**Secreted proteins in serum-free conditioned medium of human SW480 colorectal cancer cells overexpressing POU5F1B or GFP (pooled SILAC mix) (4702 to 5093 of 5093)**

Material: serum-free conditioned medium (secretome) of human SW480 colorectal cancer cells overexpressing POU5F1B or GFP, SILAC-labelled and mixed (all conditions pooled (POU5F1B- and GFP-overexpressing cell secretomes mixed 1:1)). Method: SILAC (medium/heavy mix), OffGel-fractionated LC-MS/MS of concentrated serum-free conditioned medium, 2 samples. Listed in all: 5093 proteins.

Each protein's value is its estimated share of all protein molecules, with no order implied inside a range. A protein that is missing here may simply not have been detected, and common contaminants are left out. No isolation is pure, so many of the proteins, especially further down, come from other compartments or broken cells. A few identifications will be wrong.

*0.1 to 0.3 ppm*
- ANAPC7: known location: cytoplasm and cytoskeleton
- ARRB2: known location: cytoplasm and nucleus
- ASAP1: known location: cytoplasm and membrane
- B4GALT7: known location: Golgi
- CCNL1: known location: nucleus and nucleoplasm
- CDK7: known location: nucleus and cytoplasm
- CELSR3: known location: cell membrane
- CEP295: known location: cytoplasm and cytoskeleton
- CHCHD5: known location: mitochondrion
- EXOC2: known location: midbody and midbody ring
- FBRS
- GPATCH8
- GRID2: known location: postsynaptic cell membrane
- HMCN1: known location: secreted and extracellular space
- KIF15: known location: cytoplasm and cytoskeleton
- LETM1: known location: mitochondrion
- LRRC45: known location: cytoplasm and cytoskeleton
- MAB21L4
- MCEE: known location: mitochondrion
- MRM1: known location: mitochondrion
- MRNIP: known location: nucleus and nucleoplasm
- MSANTD2
- MTOR: known location: lysosome and endoplasmic reticulum
- MUC5AC: known location: secreted
- NCKAP5L: known location: cytoplasm and cytoskeleton
- NVL: known location: nucleus and nucleoplasm
- PPP2R5C: known location: nucleus and chromosome
- PUM1: known location: cytoplasm and p-body
- RAB3GAP2: known location: cytoplasm and endoplasmic reticulum
- RNF216: known location: cytoplasm and cytoplasmic vesicle
- RUFY1: known location: early endosome membrane
- RYK: known location: membrane and nucleus
- SMARCD2: known location: nucleus
- SNTB2: known location: membrane and cytoplasmic vesicle
- STARD7: known location: mitochondrion
- STK3: known location: cytoplasm and nucleus
- STOX2
- TBC1D10A: known location: cell projection and microvillus
- TBPL1: known location: cytoplasm and nucleus
- TEX264: known location: endoplasmic reticulum and cytoplasmic vesicle
- TTC5: known location: nucleus and cytoplasm
- UBE3C
- USP19: known location: endoplasmic reticulum
- XAB2: known location: nucleus
- YBX2: known location: cytoplasm and nucleus
- ZNF432: known location: nucleus

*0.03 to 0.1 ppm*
- AADAT: known location: mitochondrion
- ABHD6: known location: late endosome membrane and lysosome
- ACTR5: known location: nucleus and cytoplasm
- ADRM1: known location: cytoplasm and nucleus
- AFTPH: known location: cytoplasm and perinuclear region
- AHNAK2: known location: nucleus
- AKAP13: known location: cytoplasm and cytosol
- ANAPC4: known location: nucleus
- ANAPC5: known location: nucleus and cytoplasm
- ANK1: known location: cytoplasm and cytoskeleton
- ANK2: known location: cytoplasm and cytoskeleton
- ANKS1A
- APOL2: known location: cytoplasm
- ASMTL
- ATG9A: known location: preautophagosomal structure membrane and cytoplasmic vesicle
- ATP2B4: known location: cell membrane and cell projection
- ATP5PB: known location: mitochondrion
- B4GALNT3: known location: Golgi
- BACH1: known location: nucleus
- BBX: known location: nucleus
- BICD1: known location: Golgi
- BLOC1S5
- BRAP: known location: cytoplasm
- BRCA1: known location: nucleus and chromosome
- BRD3: known location: nucleus and chromosome
- CAMSAP1: known location: cytoplasm and cytoskeleton
- CC2D1B: known location: nucleus
- CCDC88A: known location: cell membrane and cytoplasm
- CDK8: known location: nucleus
- CEP131: known location: cytoplasm and cytoskeleton
- CEP164: known location: cytoplasm and cytoskeleton
- CEP250: known location: cytoplasm and perinuclear region
- CEP72: known location: cytoplasm and cytoskeleton
- CEP85: known location: cytoplasm and cytoskeleton
- CHD1: known location: nucleus and cytoplasm
- CIP2A: known location: cytoplasm and chromosome
- CKAP2L: known location: cytoplasm and cytoskeleton
- CLCC1: known location: endoplasmic reticulum
- CLIC5: known location: cytoplasm and cytoskeleton
- CNOT1: known location: cytoplasm and p-body
- CNOT11: known location: cytoplasm and nucleus
- CNOT4: known location: cytoplasm and nucleus
- COG2: known location: Golgi
- COG7: known location: Golgi
- COIL: known location: nucleus and cajal body
- CORO7: known location: Golgi and cytoplasmic vesicle
- CRACR2A: known location: cytoplasm and cytoskeleton
- CROT: known location: peroxisome
- CRTC2: known location: cytoplasm and nucleus
- CRYBG3
- CTDSPL: known location: nucleus
- CTR9: known location: nucleus
- CWC25: known location: nucleus
- CWF19L2
- CYP2J2: known location: endoplasmic reticulum and microsome membrane
- DAB2: known location: cytoplasm and cytoplasmic vesicle
- DHRS4/DHRS4L2: known location: peroxisome and nucleus
- DHX29: known location: cytoplasm
- DHX37: known location: nucleus and nucleolus
- DHX40
- DHX8: known location: nucleus
- DLAT: known location: mitochondrion
- DMD: known location: cell membrane and sarcolemma
- DNASE1L1: known location: endoplasmic reticulum
- DNM1: known location: cell membrane and membrane
- DYSF: known location: cell membrane and sarcolemma
- EIF4G3
- ELP3: known location: cytoplasm and nucleus
- ELP6: known location: cytoplasm and nucleus
- ERCC5: known location: nucleus and chromosome
- ERCC6: known location: nucleus and chromosome
- ESF1: known location: nucleus and nucleolus
- ETV3: known location: nucleus
- EXOC3: known location: cytoplasm and perinuclear region
- EXOC7: known location: cytoplasm and cytosol
- FAF2: known location: cytoplasm and lipid droplet
- FAM111A: known location: nucleus and chromosome
- FAM120C
- FAM83H: known location: cytoplasm and cytoskeleton
- FAT4: known location: membrane
- FBXL18
- FCHSD1: known location: cytoplasm and perikaryon
- FERMT1: known location: cytoplasm and cytoskeleton
- FMNL3: known location: cytoplasm and cell membrane
- GCN1: known location: cytoplasm
- GRIP2: known location: cytoplasm and membrane
- GRK2: known location: cytoplasm and cell membrane
- HDAC6: known location: cytoplasm and cytoskeleton
- HELLS: known location: nucleus
- HERC1: known location: membrane and cytoplasm
- HMCN2: known location: secreted and extracellular space
- HMGCR: known location: endoplasmic reticulum and peroxisome
- IDH3B: known location: mitochondrion
- IFT88: known location: cytoplasm and cytoskeleton
- IGF1R: known location: cell membrane
- INO80D: known location: nucleus
- INTS9: known location: nucleus and cytoplasm
- IQGAP3
- IRAK1: known location: cytoplasm and nucleus
- IREB2: known location: cytoplasm
- IRF2BPL: known location: nucleus
- KCNN4: known location: cell membrane and cell projection
- KCTD7: known location: cell membrane and cytoplasm
- KCTD9
- KDM3B: known location: nucleus
- KIAA1217: known location: cytoplasm and cytoskeleton
- KIF11: known location: cytoplasm and cytoskeleton
- KIF13A: known location: cytoplasm and cytoskeleton
- KIF26A: known location: cytoplasm and cytoskeleton
- KIZ: known location: cytoplasm and cytoskeleton
- KLHL7: known location: nucleus and cytoplasm
- KLHL9
- KLKB1: known location: secreted
- L3MBTL3: known location: nucleus
- LAMA4: known location: secreted and extracellular space
- LARS2: known location: mitochondrion
- LIG4: known location: nucleus
- LNX2
- LONP1: known location: mitochondrion
- LRP12: known location: membrane and coated pit
- LRP4: known location: cell membrane
- LRRC40
- LRRCC1: known location: cytoplasm and cytoskeleton
- MACROH2A2: known location: nucleus and chromosome
- MAP2: known location: cytoplasm and cytoskeleton
- MAP3K7: known location: cytoplasm and cell membrane
- MAP7D3: known location: cytoplasm and cytoskeleton
- MAST4: known location: cytoplasm
- MBD4: known location: nucleus
- MED29: known location: nucleus
- MGRN1: known location: early endosome and cytoplasm
- MICU1: known location: mitochondrion
- MIDEAS: known location: nucleus
- MLH1: known location: nucleus and chromosome
- MSH3
- MTMR1: known location: cell membrane and cytoplasm
- MUC5B: known location: secreted
- MYO10: known location: cytoplasm and cytosol
- MYO1E: known location: cytoplasm and cytoskeleton
- NAA16
- NAA30: known location: cytoplasm and nucleus
- NARF: known location: nucleus
- NCDN: known location: cytoplasm and cytosol
- NDUFS6: known location: mitochondrion
- NDUFV3: known location: mitochondrion
- NFKB1: known location: cytoplasm and nucleus
- NFKB2: known location: nucleus and cytoplasm
- NOC2L: known location: nucleus and nucleoplasm
- NRXN3: known location: presynaptic cell membrane
- NSD2: known location: nucleus and chromosome
- NUDT18
- NUP133: known location: nucleus and nuclear pore complex
- NUP88: known location: nucleus and nuclear pore complex
- OIP5: known location: nucleus and chromosome
- PALD1: known location: cytoplasm and cytosol
- PAPLN: known location: secreted
- PARD3: known location: cytoplasm and endomembrane system
- PATJ: known location: cell junction and tight junction
- PC: known location: mitochondrion
- PDCD11: known location: nucleus and nucleolus
- PDE4A: known location: cytoplasm and perinuclear region
- PELP1: known location: nucleus and nucleolus
- PHACTR2: known location: membrane
- PHKB: known location: cell membrane
- PIK3R2
- PIP4K2B: known location: endoplasmic reticulum and cell membrane
- PLCD3: known location: membrane and cytoplasm
- PNPT1: known location: cytoplasm and mitochondrion
- POLB: known location: nucleus and cytoplasm
- POLG2: known location: mitochondrion
- POLR3A: known location: nucleus and cytoplasm
- PPIG: known location: nucleus
- PPP1R9B: known location: cytoplasm and cytoskeleton
- PPP2R5E: known location: cytoplasm
- PRODH: known location: mitochondrion
- PTCD1: known location: mitochondrion
- PUS7L
- PYGM
- RAB43: known location: cytoplasmic vesicle and phagosome
- RASA2: known location: cytoplasm and perinuclear region
- RBCK1
- RBM15: known location: nucleus and nucleoplasm
- RBM5: known location: nucleus
- RPS6KA3: known location: nucleus and cytoplasm
- RPS6KA5: known location: nucleus and cytoplasm
- SACS: known location: cytoplasm
- SCAF1: known location: nucleus
- SEPTIN4: known location: cytoplasm and cell projection
- SETMAR: known location: nucleus and chromosome
- SFR1: known location: nucleus
- SHROOM3: known location: cell junction and adherens junction
- SKA3: known location: cytoplasm and cytoskeleton
- SLC27A4: known location: endoplasmic reticulum
- SLC4A7: known location: basolateral cell membrane and apical cell membrane
- SLC7A8: known location: cell membrane and basolateral cell membrane
- SLU7: known location: nucleus and cytoplasm
- SMARCA1: known location: nucleus and chromosome
- SMCHD1: known location: chromosome
- SMG1: known location: nucleus and cytoplasm
- SMTN: known location: cytoplasm and cytoskeleton
- SNX4: known location: early endosome membrane
- SPDL1: known location: cytoplasm and cytoskeleton
- SPTB: known location: cytoplasm and cytoskeleton
- SPTLC2: known location: endoplasmic reticulum
- SRPRB: known location: endoplasmic reticulum
- SRSF4: known location: nucleus
- SSH3: known location: cytoplasm and cytoskeleton
- ST6GALNAC4: known location: Golgi
- STK38L: known location: cytoplasm and cytoskeleton
- STRIP1: known location: cytoplasm
- STX5: known location: endoplasmic reticulum and Golgi
- TAF2: known location: nucleus
- TBC1D4: known location: cytoplasm
- TBC1D8
- TBCE: known location: cytoplasm and cytoskeleton
- TBL1X/TBL1Y: known location: nucleus
- TBL3: known location: nucleus and nucleolus
- TCF20: known location: nucleus
- TDRD3: known location: cytoplasm and nucleus
- TEP1: known location: nucleus and chromosome
- TEX2: known location: endoplasmic reticulum and nucleus
- TFCP2: known location: nucleus
- TMEM181: known location: membrane
- TNRC6B: known location: cytoplasm and p-body
- TNS3: known location: cell junction and focal adhesion
- TRAFD1
- TRAPPC14: known location: cytoplasm and cytoskeleton
- TRIM14: known location: mitochondrion and cytoplasmic vesicle
- TRIM32: known location: cytoplasm and mitochondrion
- TRIM65: known location: cytoplasm
- TRIM9: known location: cytoplasm and cell projection
- TSEN54: known location: nucleus and nucleolus
- TSR3: known location: cytoplasm
- TTF2: known location: cytoplasm and nucleus
- TTK
- TUBGCP2: known location: cytoplasm and cytoskeleton
- UBR2: known location: nucleus and chromosome
- UPF2: known location: cytoplasm and perinuclear region
- UQCRC1: known location: mitochondrion
- USP10: known location: cytoplasm and nucleus
- USP24
- USP4: known location: cytoplasm and nucleus
- UTRN: known location: postsynaptic cell membrane and cytoplasm
- VPS50: known location: recycling endosome and membrane
- VPS8: known location: early endosome
- VRK2: known location: cytoplasm and endoplasmic reticulum
- WASHC4: known location: early endosome
- WASHC5: known location: cytoplasm and cytosol
- WDR47: known location: cytoplasm and cytoskeleton
- ZC3H7A: known location: nucleus
- ZCCHC8: known location: nucleus and nucleoplasm
- ZEB1: known location: nucleus
- ZFC3H1: known location: nucleus
- ZFTRAF1: known location: cytoplasm and perinuclear region
- ZFYVE26: known location: cytoplasm and cytoskeleton
- ZGRF1: known location: nucleus
- ZMYM2: known location: nucleus
- ZMYM3: known location: nucleus
- ZNF131: known location: nucleus
- ZNF445: known location: nucleus
- ZNF555: known location: nucleus
- ZNF574: known location: nucleus
- ZSCAN21: known location: nucleus
- ZWINT: known location: nucleus and chromosome

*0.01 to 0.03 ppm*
- ACSL3: known location: mitochondrion and peroxisome
- AKAP1: known location: mitochondrion
- AMPD3
- APPL2: known location: early endosome membrane and nucleus
- ARID1B: known location: nucleus
- BAZ1B: known location: nucleus
- CDCA2: known location: nucleus
- CHUK: known location: cytoplasm and nucleus
- CIC: known location: nucleus
- CLASP2: known location: cytoplasm and cytoskeleton
- COG1: known location: Golgi
- CRYBG1
- CSNK1G3: known location: cytoplasm
- DCAF5
- DDX20: known location: cytoplasm and nucleus
- DHX32: known location: nucleus and mitochondrion
- DNAH7: known location: cytoplasm and cytoskeleton
- DYNC2H1: known location: cytoplasm and cytoskeleton
- EFR3A: known location: cell membrane and cytoplasm
- EHMT2: known location: nucleus and chromosome
- EXOC5: known location: cytoplasm and midbody
- EXOC6: known location: cytoplasm and perinuclear region
- FOXK2: known location: nucleus and cytoplasm
- FRYL
- FZD3: known location: membrane and cell membrane
- GLMN
- HDAC4: known location: nucleus and cytoplasm
- HSPA12A: known location: cytoplasm and nucleus
- IQCE: known location: cell projection and cilium membrane
- KIF14: known location: nucleus and cytoplasm
- KMT2D: known location: nucleus
- LPIN3: known location: nucleus
- MIPEP: known location: mitochondrion
- MOCS3: known location: cytoplasm and cytosol
- MTMR10
- MYO1B
- NCLN: known location: endoplasmic reticulum
- NCOA6: known location: nucleus
- NCOR1: known location: nucleus
- NHSL3
- PDP1: known location: mitochondrion
- PIK3CA
- POLD1: known location: nucleus
- POLR3B: known location: nucleus and cytoplasm
- PRR14L
- PTPN3: known location: cell membrane and cytoplasm
- PWWP2A: known location: nucleus
- QSER1
- RNF213: known location: cytoplasm and cytosol
- RPRD2
- RPS6KC1: known location: cytoplasm and membrane
- RRP12: known location: nucleus and nucleolus
- SETX: known location: nucleus and nucleoplasm
- SIRT1: known location: nucleus and pml body
- SLC9A1: known location: cell membrane and basolateral cell membrane
- SNTB1: known location: cell membrane and sarcolemma
- SPINDOC: known location: nucleus and chromosome
- SRCAP: known location: nucleus
- STAG1: known location: nucleus and chromosome
- TAOK3: known location: cytoplasm and cell membrane
- TBCK: known location: cytoplasm and cytoskeleton
- THADA
- TNRC6C
- TRIM24: known location: nucleus and cytoplasm
- USP34
- VCPIP1: known location: nucleus and cytoplasm
- WDFY3: known location: nucleus and cytoplasm
- WIZ: known location: nucleus
- ZFX/ZFY: known location: nucleus
- ZNF516: known location: nucleus

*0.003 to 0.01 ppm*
- ATR: known location: nucleus and chromosome
- BCR: known location: postsynaptic density and cell projection
- DICER1: known location: cytoplasm and perinuclear region
- IGFN1: known location: nucleus and cytoplasm
- KIF1A: known location: cytoplasm and cytoskeleton
- PLXNA3: known location: cell membrane
- PTPN14: known location: cytoplasm and cytoskeleton
- RB1CC1: known location: nucleus and cytoplasm
- RELCH: known location: recycling endosome and Golgi
- SIPA1L1: known location: cytoplasm and cytoskeleton
- SYNJ1: known location: cytoplasm and perinuclear region
- VPS13A: known location: mitochondrion and endoplasmic reticulum